Rattus norvegicus Ldhd, Probable D-lactate dehydrogenase, mitochondrial

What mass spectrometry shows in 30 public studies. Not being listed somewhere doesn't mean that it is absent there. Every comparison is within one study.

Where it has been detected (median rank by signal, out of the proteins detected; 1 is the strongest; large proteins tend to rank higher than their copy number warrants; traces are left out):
- kidney tubules: rank 410 of 5900 (1 study)
- glomerulus: rank 570 of 6200 (1 study)
- kidney: rank 760 of 6200 (4 studies, 500 to 970)
- left ventricle: rank 710 of 5400 (1 study)
- right ventricle: rank 820 of 5300 (1 study)
- heart left ventricle: rank 850 of 3300 (4 studies, 410 to 1400)
- heart: rank 960 of 4200 (9 studies, middle half 760 to 1100)
- liver: rank 1000 of 3600 (8 studies, middle half 840 to 1600)
- right atrium: rank 1300 of 5700 (1 study)
- left atrium: rank 1300 of 5600 (1 study)
- atrial cardiomyocytes: rank 1400 of 4400 (1 study)
- primary hepatocytes: rank 1400 of 2200 (1 study)
- NR8383 cells: rank 2900 of 6000 (1 study)
- bone marrow mesenchymal stromal cells: rank 3300 of 7300 (1 study)
- neurointermediate lobe of pituitary: rank 5100 of 7800 (1 study)

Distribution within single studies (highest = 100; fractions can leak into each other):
- left ventricle 100, right ventricle 85, right atrium 39, left atrium 38
- kidney 100, skeletal muscle 8, testis 1

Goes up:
- NHE6 knockout vs wild type [hippocampus of 8.5-month-old male rats]: 1.3x (n=7)

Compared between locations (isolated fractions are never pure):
- brain vs liver [Rattus norvegicus]: quantified only in liver (n=3)
- tubules vs glomeruli, after ex vivo perifusion [Rattus norvegicus]: 1.9x higher (n=3)
- left atrium vs left ventricle [heart tissue of rats]: 2.6x lower (n=3)
- right atrium vs right ventricle [heart tissue of rats]: 2.1x lower (n=3)
- leg muscle vs kidney [Rattus norvegicus]: 11x lower (n=4)
- testis vs kidney [Rattus norvegicus]: 82x lower (n=4)